**ST14, Suppressor of tumorigenicity 14 protein homolog, Bos taurus**

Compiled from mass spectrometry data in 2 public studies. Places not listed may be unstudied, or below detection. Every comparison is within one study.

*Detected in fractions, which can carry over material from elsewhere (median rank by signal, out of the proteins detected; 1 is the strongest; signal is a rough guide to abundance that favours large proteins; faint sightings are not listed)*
* uterine fluid, extracellular vesicles: #560 of 2100 (1 study)

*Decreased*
* heat inactivation after EV depletion vs no heat inactivation [small extracellular vesicles isolated by ultracentrifugation from foetal bovine serum]: 1.9-fold (n=3)
* heat inactivation after EV depletion vs heat inactivation before EV depletion [small extracellular vesicles isolated by ultracentrifugation from foetal bovine serum]: 2-fold (n=3)